== At1g25420 (Uncharacterized protein At1g25420) in Arabidopsis thaliana ==

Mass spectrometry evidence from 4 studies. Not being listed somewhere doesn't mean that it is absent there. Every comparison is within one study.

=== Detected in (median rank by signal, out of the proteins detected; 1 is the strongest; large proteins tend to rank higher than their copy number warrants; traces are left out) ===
  embryo — rank 1200 of 1900 (1 study)
  root — rank 4400 of 7100 (2 studies, 3600 to 5300)

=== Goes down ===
  carbon starvation vs control with carbon, in Arabidopsis thaliana Col-0 plants: 2.8-fold (n=4)